# NDUFB10 – NADH dehydrogenase [ubiquinone] 1 beta subcomplex subunit 10, Homo sapiens (entries 1 to 254 of 1016)

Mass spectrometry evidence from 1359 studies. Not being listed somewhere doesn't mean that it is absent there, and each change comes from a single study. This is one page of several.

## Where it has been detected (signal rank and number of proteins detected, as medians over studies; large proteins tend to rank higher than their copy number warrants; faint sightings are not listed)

  interventricular septum — rank 130 of 5400 (1 study)
  soleus muscle — rank 160 of 4700 (2 studies, 160 to 170)
  prostate tumor orthograft (Homo sapiens with Mus musculus) — rank 140 of 3000 (1 study)
  left ventricle — rank 180 of 5000 (5 studies, 140 to 310)
  myocardium — rank 140 of 2800 (1 study)
  type 2 skeletal muscle fibers — rank 130 of 1900 (1 study)
  type 1 skeletal muscle fibers — rank 140 of 1900 (1 study)
  right ventricle myocardium — rank 170 of 2600 (1 study)
  left ventricle myocardium — rank 170 of 2700 (3 studies, 62 to 320)
  amygdala — rank 150 of 1700 (1 study)
  right atrial appendage — rank 230 of 3900 (1 study)
  occipital artery — rank 260 of 4200 (1 study)
  right atrium — rank 290 of 5200 (2 studies, 270 to 320)
  temporal artery — rank 280 of 4200 (1 study)
  heart — rank 210 of 2400 (6 studies, 100 to 540)
  substantia nigra — rank 320 of 4800 (3 studies, 290 to 460)
  heart left ventricle — rank 250 of 3100 (5 studies, 170 to 290)
  temporal cortex — rank 320 of 4800 (2 studies, 300 to 340)
  left atrium — rank 330 of 5300 (1 study)
  CA1 region of hippocampus — rank 350 of 5300 (1 study)
  entorhinal cortex — rank 340 of 4800 (1 study)
  perirhinal cortex — rank 350 of 4900 (1 study)
  OV231 cells — rank 450 of 7200 (1 study)
  VL-17A cells — rank 450 of 6100 (1 study)
  OVCAR-3 cells — rank 490 of 7300 (3 studies, 460 to 1200)
  induced hepatocytes — rank 460 of 5900 (1 study)
  neurons — rank 460 of 5800 (1 study)
  cerebral cortex — rank 440 of 5500 (5 studies, 370 to 1400)
  NUGC-4 cells — rank 300 of 2300 (1 study)
  lung microvascular endothelial cells — rank 420 of 4600 (1 study)
  cardiac microtissue — rank 380 of 3300 (1 study)
  cerebellar cortex — rank 250 of 1500 (1 study)
  skeletal muscle fibers — rank 310 of 2200 (7 studies, 110 to 470)
  kidney tubulointerstitium — rank 560 of 6800 (1 study)
  cardiac organoids — rank 490 of 5200 (2 studies, 360 to 620)
  sensorimotor cortex — rank 390 of 3200 (1 study)
  colon goblet cells — rank 570 of 6800 (1 study)
  left atrial appendage — rank 330 of 2200 (1 study)
  muscle-tendon tissue — rank 390 of 3000 (1 study)
  mobilized peripheral blood CD34+ cells — rank 650 of 8300 (1 study)
  NCI-H660 cells — rank 690 of 9500 (1 study)
  skeletal muscle — rank 330 of 2100 (17 studies, middle half 260 to 380)
  double-positive cells — rank 550 of 5800 (1 study)
  primary hepatocytes — rank 510 of 4900 (3 studies, 490 to 540)
  leukemic stem/progenitor cells — rank 640 of 7800 (1 study)
  middle temporal gyrus — rank 420 of 3200 (1 study)
  KMS-34 cells — rank 510 of 4700 (1 study)
  iPSC-derived dopaminergic neurons — rank 700 of 8800 (1 study)
  medulla oblongata — rank 410 of 2900 (1 study)
  RPMI-8226 cells — rank 540 of 4900 (3 studies, 440 to 890)
  anterior lens capsule — rank 580 of 5500 (1 study)
  TT cells — rank 720 of 8100 (1 study)
  MD55A3 cells — rank 710 of 7700 (1 study)
  brain — rank 560 of 4700 (5 studies, 380 to 950)
  microglia — rank 700 of 7200 (1 study)
  limbal epithelial stem cells — rank 530 of 4100 (1 study)
  PEO1 cells — rank 660 of 6300 (1 study)
  telencephalic organoids — rank 640 of 5900 (1 study)
  prefrontal cortex — rank 600 of 5000 (2 studies, 350 to 850)
  hippocampus — rank 550 of 4100 (4 studies, 420 to 700)
  AML cells — rank 650 of 5800 (4 studies, 560 to 2600)
  iPSC-derived endothelial cells — rank 700 of 6700 (1 study)
  MFM223 and MDA-MB-231 cells — rank 710 of 6900 (1 study)
  transplanted colon organoids — rank 590 of 4700 (1 study)
  QBI-293 cells — rank 730 of 7000 (1 study)
  amniotic fluid cells — rank 450 of 2700 (1 study)
  HSC-6 cells — rank 500 of 3200 (1 study)
  dentate gyrus — rank 620 of 4900 (1 study)
  Merkel cell carcinoma xenograft tumor (Homo sapiens with Mus musculus) — rank 920 of 11000 (1 study)
  mammary xenograft tumor (Homo sapiens with Mus musculus) — rank 810 of 8100 (1 study)
  bronchoalveolar lavage fluid — rank 620 of 4600 (1 study)
  HMC3 cells — rank 830 of 8100 (2 studies, 350 to 1300)
  parietal cortex — rank 580 of 3700 (1 study)
  occipital cortex — rank 590 of 3800 (1 study)
  KYSE-270 cells — rank 870 of 8300 (1 study)
  A375R cells — rank 730 of 5600 (1 study)
  kidney cortex — rank 660 of 4600 (2 studies, 520 to 800)
  aortic endothelial cells — rank 910 of 8600 (1 study)
  cardiac endothelial cells — rank 900 of 8400 (1 study)
  kidney endothelial cells — rank 900 of 8500 (1 study)
  skin organoid epidermis — rank 830 of 7100 (1 study)
  SK-N-BE(2)-C cells — rank 680 of 4700 (1 study)
  pluripotent stem cells — rank 750 of 5600 (1 study)
  MKN45 cells — rank 490 of 2400 (1 study)
  BT40 cells — rank 680 of 4600 (1 study)
  lung endothelial cells — rank 950 of 8500 (1 study)
  kidney — rank 560 of 3000 (9 studies, middle half 390 to 880)
  skin tumor — rank 830 of 6500 (1 study)
  H460 cells — rank 710 of 4800 (2 studies, 620 to 800)
  temporal lobe — rank 630 of 3800 (1 study)
  iPSC-derived cardiomyocytes — rank 700 of 4600 (8 studies, middle half 640 to 920)
  iPSC-derived neurons — rank 850 of 6800 (6 studies, 510 to 1900)
  patient-derived glioblastoma cells — rank 680 of 4100 (1 study)
  HepaRG cells — rank 500 of 2200 (3 studies, 360 to 1100)
  Purkinje cells — rank 630 of 3400 (1 study)
  liver endothelial cells — rank 990 of 8400 (1 study)
  NBL-S cells — rank 670 of 3900 (1 study)
  DKFZ-BT66 cells — rank 820 of 5700 (1 study)
  gingival epithelial cells — rank 370 of 1100 (1 study)
  glioblastoma primary cells — rank 620 of 3200 (1 study)
  BE(2)-C cells — rank 820 of 5400 (2 studies, 500 to 1100)
  MNT-1 cells — rank 850 of 5800 (2 studies, 380 to 1300)
  brain endothelial cells — rank 1000 of 8500 (1 study)
  KM12C cells — rank 920 of 6800 (1 study)
  adrenal gland — rank 890 of 6300 (3 studies, 600 to 1000)
  exocrine pancreas — rank 860 of 5800 (2 studies, 690 to 1000)
  ABC-1 cells — rank 650 of 3300 (1 study)
  prostate cancer cells — rank 780 of 4500 (4 studies, 400 to 1100)
  QH cells — rank 690 of 3500 (1 study)
  N/TERT-1 keratinocytes — rank 970 of 6900 (1 study)
  kidney tubules — rank 820 of 5000 (1 study)
  MOLM-13 cells — rank 820 of 4800 (4 studies, 420 to 1200)
  high-grade glioma — rank 690 of 3500 (2 studies, 500 to 890)
  SCC-25 cells — rank 680 of 3300 (1 study)
  iPSC-derived cardiomyocyte differentiation culture — rank 790 of 4400 (1 study)
  premotor cortex — rank 720 of 3700 (1 study)
  cerebellum — rank 730 of 3700 (5 studies, 440 to 970)
  colon cancer cells — rank 940 of 6100 (1 study)
  stem cell-derived islets — rank 830 of 4700 (1 study)
  MV4-11 cells — rank 970 of 6300 (6 studies, 540 to 1200)
  HEL cells — rank 910 of 5500 (1 study)
  H1944 cells — rank 630 of 2700 (1 study)
  SW1463 cells — rank 1100 of 8600 (1 study)
  patient-derived tumoroids — rank 1000 of 6600 (1 study)
  LUHMES cells — rank 850 of 4700 (2 studies, 620 to 1100)
  CD8+ CAR-T cells — rank 990 of 6400 (1 study)
  DKFZ-BT40 cells — rank 930 of 5600 (1 study)
  T47D cells — rank 760 of 3800 (7 studies, 300 to 2500)
  hippocampal graft (Homo sapiens with Mus musculus) — rank 1100 of 7600 (1 study)
  SK-N-BE(2) cells — rank 1000 of 6600 (2 studies, 650 to 1400)
  blood outgrowth endothelial cells — rank 1100 of 8300 (1 study)
  iPSC-derived microglia — rank 870 of 4800 (4 studies, 360 to 2100)
  brainstem — rank 800 of 4000 (1 study)
  HepG2 cells — rank 990 of 6000 (20 studies, middle half 840 to 1300)
  skin-derived mast cells — rank 810 of 4100 (1 study)
  thoracic aorta — rank 1100 of 6800 (1 study)
  HCC1937 cells — rank 820 of 4100 (1 study)
  LS174T cells — rank 880 of 4700 (2 studies, 390 to 1400)
  iPSC-derived midbrain dopaminergic neurons — rank 1100 of 6800 (2 studies, 760 to 1400)
  H1975 cells — rank 710 of 3000 (1 study)
  cultured cancer cells — rank 1200 of 8300 (1 study)
  hepatocytes — rank 780 of 3500 (7 studies, 580 to 1300)
  OV81.2 cells — rank 1100 of 7200 (1 study)
  alveolar type 2 epithelial cells — rank 670 of 2600 (1 study)
  T-REx-293 cells — rank 1100 of 7100 (2 studies, 730 to 1500)
  medulloblastoma — rank 1200 of 7700 (2 studies, 1100 to 1300)
  AC16 cells — rank 1100 of 6500 (2 studies, 1000 to 1100)
  H4 cells — rank 960 of 5100 (1 study)
  ileum — rank 800 of 3500 (1 study)
  SIG-M5 cells — rank 1000 of 5800 (1 study)
  EBC-1 cells — rank 950 of 5000 (2 studies, 760 to 1100)
  colon — rank 890 of 4400 (7 studies, 560 to 1600)
  MM.1S cells — rank 1000 of 5600 (8 studies, middle half 600 to 1700)
  A549-ACE2 cells (Homo sapiens with Severe acute respiratory syndrome-related coronavirus) — rank 1000 of 5700 (1 study)
  neural stem cells — rank 1200 of 8400 (2 studies, 1100 to 1400)
  LNCaP cells — rank 960 of 5000 (8 studies, middle half 740 to 1300)
  CuFi-5 cells — rank 820 of 3700 (1 study)
  intestinal organoid monolayers (Homo sapiens with microbial community) — rank 1100 of 6300 (1 study)
  white matter — rank 690 of 2600 (5 studies, 570 to 790)
  epidermis of skin equivalent — rank 830 of 3700 (1 study)
  AMO-1 cells — rank 860 of 3900 (2 studies, 610 to 1100)
  MEG-01 cells — rank 1200 of 7300 (2 studies, 890 to 1500)
  gastric cancer cell lines — rank 1200 of 7500 (1 study)
  liver spheroids — rank 840 of 3700 (2 studies, 710 to 970)
  RMG-1 cells — rank 700 of 2500 (1 study)
  HL-60 cells — rank 1000 of 5400 (5 studies, 300 to 2600)
  rectal cancer — rank 880 of 4000 (1 study)
  peripheral blood AML blasts — rank 1000 of 5500 (1 study)
  stratum corneum — rank 830 of 3500 (1 study)
  prostate cancer organoids — rank 1200 of 7100 (1 study)
  iPSC-derived macrophages — rank 950 of 4500 (4 studies, 840 to 1300)
  induced neurons — rank 1100 of 5900 (5 studies, 720 to 2100)
  MDA-MB-415 cells — rank 900 of 4000 (1 study)
  Calu-3 cells — rank 1200 of 7400 (2 studies, 1200 to 1300)
  trophectoderm-like cells — rank 1300 of 8600 (1 study)
  JHOC-5 cells — rank 1200 of 6900 (2 studies, 990 to 1400)
  medulloblastoma tumor — rank 1300 of 8300 (1 study)
  dorsolateral prefrontal cortex — rank 760 of 2800 (1 study)
  chorionic villus — rank 370 of 680 (1 study)
  KM12SM cells — rank 1200 of 6700 (1 study)
  bile duct — rank 970 of 4600 (1 study)
  HUVEC — rank 1200 of 6500 (5 studies, 340 to 1900)
  SH-SY5Y cells — rank 1200 of 7300 (14 studies, middle half 800 to 1400)
  monocyte-derived macrophages — rank 1000 of 5000 (8 studies, middle half 840 to 1400)
  SNU-387 cells — rank 1100 of 6300 (2 studies, 820 to 1500)
  hepatic stellate cells — rank 1200 of 6400 (1 study)
  OVCAR-8 cells — rank 1100 of 6000 (3 studies, 870 to 2600)
  oral squamous cell carcinoma — rank 980 of 4600 (1 study)
  SW480 cells — rank 1200 of 6700 (8 studies, middle half 1100 to 1300)
  SK-MEL-28 cells — rank 1200 of 7000 (2 studies, 1100 to 1300)
  proximal tubular epithelial cells — rank 1200 of 6400 (1 study)
  OCI-AML2 cells — rank 1100 of 5200 (2 studies, 790 to 1300)
  CD4+ CAR-T cells — rank 1000 of 5100 (1 study)
  frontal cortex — rank 890 of 3700 (5 studies, 610 to 2300)
  HFE145 cells — rank 720 of 2400 (1 study)
  LS180 cells — rank 1500 of 11000 (1 study)
  NCI-H1975 cells — rank 1300 of 7900 (1 study)
  HT-29 cells — rank 1200 of 7100 (6 studies, 960 to 2200)
  hTERT RPE-1 cells — rank 1200 of 7100 (3 studies, 1100 to 3100)
  HepAD38 cells — rank 980 of 4400 (1 study)
  MM6 cells — rank 1100 of 5900 (1 study)
  keratinocytes — rank 960 of 4200 (5 studies, 710 to 2200)
  22Rv1 cells — rank 1100 of 5100 (9 studies, middle half 880 to 1100)
  Mono-Mac-6 cells — rank 1200 of 6000 (1 study)
  OCI cells — rank 810 of 2900 (1 study)
  jejunal enterocytes — rank 1200 of 6200 (1 study)
  cholangiocytes — rank 1300 of 7500 (1 study)
  vertebra — rank 1100 of 5700 (1 study)
  SK-N-SH cells (Homo sapiens with Severe acute respiratory syndrome coronavirus 2) — rank 1000 of 4600 (1 study)
  hepatocyte spheroids — rank 860 of 3200 (3 studies, 840 to 1300)
  liver metastasis — rank 1300 of 7000 (1 study)
  BEAS-2B cells — rank 1100 of 5100 (2 studies, 750 to 1400)
  chronic lymphocytic leukemia cells — rank 940 of 3800 (3 studies, 930 to 1200)
  OVSAHO cells — rank 1100 of 5000 (1 study)
  VCaP cells — rank 1200 of 6300 (2 studies, 940 to 1500)
  MCF10A cells — rank 1100 of 5600 (9 studies, middle half 1000 to 1300)
  pancreatic ductal adenocarcinoma xenograft (Homo sapiens with Mus musculus) — rank 810 of 2800 (1 study)
  pancreatic cancer cells — rank 1200 of 6300 (3 studies, 740 to 1500)
  liver — rank 1100 of 4700 (20 studies, middle half 880 to 1200)
  adipocytes — rank 940 of 3700 (2 studies, 850 to 1000)
  SU.86.86 cells — rank 1400 of 7900 (1 study)
  NT2 cells — rank 1200 of 6100 (2 studies)
  Flp-In 293 cells — rank 1400 of 7700 (1 study)
  OMM2.5 cells — rank 890 of 3400 (1 study)
  coronary artery endothelial cells — rank 1100 of 4700 (3 studies, 820 to 1400)
  H441 cells — rank 1300 of 7600 (3 studies, 1300 to 1800)
  KG-1 cells — rank 1200 of 6000 (1 study)
  HAP1 cells — rank 1300 of 7100 (11 studies, middle half 1000 to 1500)
  Huh7 cells — rank 1300 of 7200 (11 studies, middle half 910 to 1900)
  MelJuSo cells — rank 1100 of 5000 (2 studies, 1000 to 1200)
  tumor-associated macrophages — rank 1100 of 4700 (2 studies, 570 to 1500)
  NB1 cells — rank 1400 of 8300 (2 studies, 1100 to 1800)
  pancreatic β-like cell spheroids — rank 760 of 2400 (1 study)
  SK-BR-3 cells — rank 1200 of 5600 (3 studies, 890 to 2700)
  articular chondrocytes — rank 1300 of 7200 (1 study)
  intestine — rank 730 of 2200 (1 study)
  PeTa cells — rank 950 of 3700 (1 study)
  RD cells — rank 1400 of 7700 (2 studies, 1300 to 1500)
  colon organoids — rank 1200 of 5400 (2 studies, 880 to 1400)
  H1299 cells — rank 1300 of 7300 (3 studies, 420 to 1400)
  enteroids — rank 1300 of 6300 (1 study)
  RC-K8 cells — rank 1400 of 7800 (1 study)
  Huh1 cells — rank 1200 of 5900 (2 studies, 650 to 1800)
  granulosa cells — rank 1000 of 4000 (4 studies, 940 to 1700)
  NCI-H23 cells — rank 1200 of 6100 (2 studies)
  HEK293 cells — rank 1200 of 5900 (48 studies, middle half 840 to 1800)
  Ramos cells — rank 1100 of 4500 (5 studies, 910 to 2100)
  HD-MB03 cells — rank 1000 of 4300 (2 studies, 790 to 1300)
  A2780 cells — rank 1200 of 6100 (4 studies, 790 to 1800)
  A549 cells — rank 1300 of 6300 (28 studies, middle half 830 to 1700)
  teratoma — rank 930 of 3400 (1 study)
  SW1990 cells — rank 1300 of 7000 (1 study)
  lung adenocarcinoma cells — rank 1400 of 7100 (2 studies, 900 to 1800)
  U-87 MG cells — rank 1400 of 7400 (3 studies, 1300 to 1700)